# ZMO0800 ABC transporter related protein in Zymomonas mobilis

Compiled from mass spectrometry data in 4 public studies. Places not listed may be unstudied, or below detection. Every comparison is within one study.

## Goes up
- cellobiose-adapted growth vs glucose growth [cell pellets of Zymomonas mobilis ZM4 expressing Caulobacter crescentus glycosyl hydrolase GH3]: 2.7x (n=3)
- sucrose-adapted growth vs glucose growth [cell pellets of Zymomonas mobilis ZM4 expressing Caulobacter crescentus glycosyl hydrolase GH3]: 2.2x (n=3)
- 0.1 M isobutanol vs untreated minimal medium [Zymomonas mobilis ZM4 cultures grown anaerobically]: 2.3x (n=4)

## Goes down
- oxygen exposure for 120 min vs anaerobic time zero [Zymomonas mobilis ZM4 cultures in minimal glucose medium]: 1.6x (n=3)
- aerobic vs anaerobic growth, rich medium, stationary phase [Zymomonas mobilis ZM4 cells grown in rich medium with glucose]: quantified only in RMG anaerobic stationary (n=3)